# Chlamydomonas reinhardtii AAA+ ATPase domain-containing protein (CHLRE_09g396139v5)

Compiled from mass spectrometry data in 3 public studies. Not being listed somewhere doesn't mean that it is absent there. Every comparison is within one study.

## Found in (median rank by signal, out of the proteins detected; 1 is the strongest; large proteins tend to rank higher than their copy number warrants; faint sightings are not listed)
cultured cells [rank 6800 of 11000 (1 study)]

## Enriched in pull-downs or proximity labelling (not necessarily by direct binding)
anti-HA pull-downs from Chlamydomonas reinhardtii cells; HA-tagged uL5 pull-down (chloramphenicol) vs untagged control pull-down: quantified only in uL5 chloramphenicol (n=3)
anti-HA pull-downs of plastid ribosomes (uL5c-HA) from Chlamydomonas reinhardtii CC-1690 cells vs anti-HA pull-downs from Chlamydomonas reinhardtii CC-1690 cells without HA-tagged protein; uL5c-HA pull-down vs untagged control, both at 25 °C: quantified only in L5-HA 25C (n=3)